DPYSL2 – Dihydropyrimidinase-related protein 2 in Oryctolagus cuniculus

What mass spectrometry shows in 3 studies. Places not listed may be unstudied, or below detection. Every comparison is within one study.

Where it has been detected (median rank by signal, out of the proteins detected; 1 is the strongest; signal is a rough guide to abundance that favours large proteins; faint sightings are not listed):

heart left ventricle	#310 of 4300 (1 study)
liver (Oryctolagus cuniculus with Rabbit haemorrhagic disease virus)	#240 of 1200 (1 study)
liver	#270 of 1100 (1 study)

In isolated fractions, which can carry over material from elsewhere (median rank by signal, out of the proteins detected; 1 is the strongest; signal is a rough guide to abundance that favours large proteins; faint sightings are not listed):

brain, extracellular vesicles	#4 of 1600 (1 study)